## HMGIY2 HMG-Y-related protein A, Zea mays

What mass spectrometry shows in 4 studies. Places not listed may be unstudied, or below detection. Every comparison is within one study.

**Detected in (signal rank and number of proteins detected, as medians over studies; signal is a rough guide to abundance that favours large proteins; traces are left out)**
- root; rank 370 of 3100 (2 studies, 300 to 440)

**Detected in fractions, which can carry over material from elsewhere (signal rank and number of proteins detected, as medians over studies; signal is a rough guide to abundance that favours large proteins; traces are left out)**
- root, soluble fraction; rank 190 of 1100 (1 study)

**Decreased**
- RuBisCO-depleted leaf extracts of maize inbred B73; drought (10 days) vs well-watered, in inbred B73: 1.9× (n=3)